## Rattus norvegicus Gelsolin (Gsn)

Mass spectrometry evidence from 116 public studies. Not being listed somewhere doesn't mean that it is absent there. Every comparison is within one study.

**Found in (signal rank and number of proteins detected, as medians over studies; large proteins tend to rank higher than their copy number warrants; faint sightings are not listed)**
- urine | #16 of 1900 (1 study)
- cerebrospinal fluid | #23 of 730 (2 studies, 21 to 25)
- bronchoalveolar lavage fluid | #21 of 470 (1 study)
- NR8383 cells | #110 of 3700 (2 studies, 97 to 120)
- trigeminal ganglion | #130 of 4800 (1 study)
- C6 cells | #64 of 1100 (2 studies, 45 to 84)
- lung | #140 of 5100 (3 studies, 100 to 160)
- cochlea | #97 of 2000 (1 study)
- spinal cord | #170 of 4900 (5 studies, 7 to 1200)
- thymus | #160 of 3800 (1 study)
- periodontal ligament | #69 of 600 (1 study)
- PC12 cells | #170 of 3600 (3 studies, 140 to 400)
- oligodendrocyte precursor cells | #170 of 3400 (1 study)
- biotube graft | #130 of 1600 (1 study)
- tendon | #47 of 220 (1 study)
- NR8383 macrophages | #120 of 1300 (1 study)
- glomerulus | #260 of 6200 (1 study)
- prostate | #220 of 3900 (1 study)
- blood plasma | #59 of 230 (3 studies, 48 to 71)
- blood | #140 of 1400 (1 study)
- neurointermediate lobe of pituitary | #340 of 7400 (2 studies, 300 to 400)
- bone marrow mesenchymal stromal cells | #350 of 7300 (1 study)
- cardiomyocytes | #260 of 3500 (4 studies, 94 to 350)
- visual cortex | #210 of 1900 (1 study)
- cultured neuronal cells | #400 of 6300 (1 study)
- saliva | #100 of 360 (1 study)
- spleen | #280 of 2600 (1 study)
- skin | #170 of 780 (1 study)
- INS-1E cells | #480 of 6300 (2 studies, 270 to 690)
- heart ventricle | #280 of 2100 (1 study)
- lateral septum | #410 of 3800 (1 study)
- ovary | #320 of 2400 (1 study)
- cardiac fibroblasts | #390 of 2800 (1 study)
- kidney tubules | #570 of 5900 (1 study)
- RCS cells | #440 of 3400 (1 study)
- hippocampus | #500 of 4200 (10 studies, middle half 450 to 880)
- atrial cardiomyocytes | #530 of 4400 (1 study)
- astrocytes | #390 of 2200 (2 studies, 270 to 510)
- skeletal muscle | #430 of 2600 (2 studies, 420 to 440)
- heart left ventricle | #470 of 3000 (4 studies, 230 to 800)
- Sertoli cells | #580 of 4400 (1 study)
- nucleus accumbens | #690 of 5900 (2 studies, 600 to 780)
- cerebellar white matter | #620 of 4900 (1 study)
- medial prefrontal cortex | #610 of 4500 (1 study)
- right ventricle | #290 of 1000 (1 study)
- kidney | #500 of 2900 (5 studies, 430 to 650)
- muscle | #400 of 1400 (1 study)
- frontal cortex | #800 of 5800 (2 studies, 700 to 900)
- gastrocnemius muscle | #220 of 400 (1 study)
- heart | #510 of 2100 (11 studies, middle half 470 to 550)
- submandibular gland | #760 of 4700 (1 study)
- plantaris muscle | #380 of 1100 (1 study)
- neocortex | #650 of 3300 (1 study)
- brain | #640 of 2800 (7 studies, 500 to 910)
- cerebral cortex | #830 of 3900 (1 study)
- heart primordium | #1200 of 7200 (1 study)
- tibialis anterior muscle | #360 of 640 (1 study)
- medial amygdala | #970 of 4500 (1 study)
- testis | #800 of 3000 (4 studies, 750 to 1300)
- INS-1 832/13 cells | #880 of 3200 (1 study)
- spinal dorsal horn | #760 of 1700 (1 study)
- ependymal cells | #670 of 1100 (1 study)
- primitive heart tube | #1700 of 7100 (1 study)
- cerebellum molecular layer | #1500 of 5100 (1 study)
- liver | #1300 of 3500 (9 studies, middle half 1100 to 1600)
- cardiomyocyte-neuron co-culture | #1100 of 2500 (1 study)
- R28 cells | #1600 of 4200 (1 study)
- cortical neurons | #2100 of 4700 (1 study)
- spermatids | #2600 of 4200 (1 study)
- spermatocytes | #2700 of 4300 (1 study)
- INS-1 cells | #2900 of 5000 (1 study)

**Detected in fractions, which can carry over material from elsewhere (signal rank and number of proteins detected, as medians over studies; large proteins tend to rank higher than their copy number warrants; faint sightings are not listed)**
- blood plasma, depleted of abundant proteins | #20 of 270 (3 studies, 8 to 40)
- urine, extracellular vesicles | #38 of 410 (1 study)
- NR8383 macrophages, culture medium | #65 of 540 (1 study)
- NR8383 cells, culture medium | #61 of 450 (1 study)
- cultured neuronal cells, culture medium | #160 of 2900 (1 study)
- spleen, extracellular matrix extract | #68 of 480 (1 study)
- L6 myoblasts, membranes | #270 of 6200 (1 study)
- PC12 cells, culture medium | #150 of 1600 (2 studies, 120 to 190)
- INS-1E cells, cytoplasm | #350 of 6800 (1 study)
- C6 cells, culture medium | #110 of 630 (1 study)
- hippocampus, synaptoneurosomes | #300 of 3800 (1 study)
- right ventricle, mitochondria | #310 of 2500 (1 study)
- outer renal cortex, depleted of abundant proteins | #240 of 1500 (1 study)
- neonatal ventricular myocytes, culture medium | #160 of 620 (1 study)
- juxtamedullary renal cortex, depleted of abundant proteins | #270 of 1500 (1 study)
- frontal cortex, synaptosomes | #780 of 6700 (1 study)

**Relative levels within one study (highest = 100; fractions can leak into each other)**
- lung 100, spleen 53, kidney 39, skeletal muscle 34, down to liver 5
- lung 100, skeletal muscle 43, kidney 31, testis 10
- kidney 100, brain 93, testis 49, liver 20
- tumor cell spheroids 100, angiotumoroids 67, microvascular fragment spheroids 40
- fractions of INS-1E cells: cytoplasm 100, whole 37, nucleus 2, membranes 1

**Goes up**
- angiotumoroids of primary rat breast tumor cells co-cultured with adipose-derived microvascular fragments in low-attachment culture vs spheroids of rat adipose-derived microvascular fragments grown in low-attachment culture | angiotumoroid (tumor cells plus microvascular fragments) vs microvascular fragment spheroid | 1.7-fold (n=4)
- right brain hemisphere of postnatal day 7 Wistar rat pups | hypoxia-ischemia with placebo vs sham surgery | 1.7-fold (n=12)
- heart tissue of rats | myocardial infarction vs sham operation, 15 days after operation | 1.6-fold (n=3)
- left ventricular myocardium of adult male Sprague-Dawley rats | 4 h after 13.5 min ischemia-reperfusion vs early time point, without preconditioning | 1.8-fold (n=8)
- hippocampus of 8.5-month-old male rats | NHE6 knockout vs wild type | 1.4-fold (n=7)
- hippocampus of adult rats | pharmacoresistant epilepsy vs naive control | 1.7-fold (n=3)
- membrane-enriched fraction of rat L6 myoblast cell line differentiated into myotubes | 7-day myotubes vs undifferentiated myoblasts | 1.8-fold (n=3)

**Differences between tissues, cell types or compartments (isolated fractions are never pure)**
- Rattus norvegicus | brain vs liver | 4.6-fold higher (n=3)
- Rattus norvegicus | C6 glioma cells vs astrocytes | 3.2-fold higher (n=11)
- Rattus norvegicus INS-1E cells | cytoplasm vs total lysate | 2.1-fold higher (n=3)
- Rattus norvegicus INS-1E cells | membrane fraction vs total lysate | 53-fold lower (n=3)
- Rattus norvegicus INS-1E cells | nucleus vs total lysate | 22-fold lower (n=3)
- Rattus norvegicus | kidney vs lung | 2.3-fold lower (n=8, technical repeats)
- Rattus norvegicus | kidney vs liver | 4.3-fold higher (n=3)
- Rattus norvegicus | tubules vs glomeruli, after ex vivo perifusion | 2.3-fold lower (n=3)
- Rattus norvegicus | liver vs brain | 5.6-fold lower (n=8, technical repeats)
- Rattus norvegicus | lung vs kidney | 3-fold higher (n=4)
- Rattus norvegicus | skeletal muscle vs liver, both fresh frozen | 4.4-fold higher (n=4)
- Rattus norvegicus | testis vs liver, both fresh frozen | 2-fold higher (n=4)
- Rattus norvegicus | testis vs kidney | 2.9-fold lower (n=4)
- Rattus norvegicus | testis vs liver | 2.1-fold higher (n=3)